**lamtor3, Ragulator complex protein LAMTOR3, Danio rerio**

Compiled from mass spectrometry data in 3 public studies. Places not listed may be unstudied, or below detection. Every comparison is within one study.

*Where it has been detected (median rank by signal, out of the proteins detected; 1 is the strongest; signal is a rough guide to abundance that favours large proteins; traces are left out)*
* PAC2 cells | rank 2200 of 6400 (1 study)
* ventricle | rank 2100 of 5000 (1 study)
* atrium | rank 2300 of 5300 (1 study)
* larval trunk | rank 3400 of 5700 (1 study)

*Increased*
* zebrafish PAC2 embryonic cell line cultured cells | day 14 (stationary phase) vs day 8 (exponential phase) | 1.9× (n=4)
* zebrafish PAC2 embryonic cell line cultured cells | day 28 (late stationary phase) vs day 4 (early exponential phase) | 1.6× (n=3)
* zebrafish PAC2 embryonic cell line cultured cells | day 18 (early stationary phase) vs day 7 (mid-exponential phase) | 1.5× (n=3)